ogdhl, Oxoglutarate dehydrogenase-like, Danio rerio

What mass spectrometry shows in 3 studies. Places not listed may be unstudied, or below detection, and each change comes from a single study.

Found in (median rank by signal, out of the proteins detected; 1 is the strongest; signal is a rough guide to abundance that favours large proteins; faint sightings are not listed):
- sperm: #1500 of 4700 (1 study)
- eye: #1400 of 2700 (1 study)
- embryo: #5000 of 7700 (1 study)

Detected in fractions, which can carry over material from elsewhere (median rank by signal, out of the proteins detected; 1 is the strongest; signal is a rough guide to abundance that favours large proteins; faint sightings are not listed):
- retina photoreceptors, outer segments: #230 of 1000 (1 study)

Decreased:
- whole eyes of adult zebrafish | bbs1 knockout vs wild type | 5.2-fold (n=4)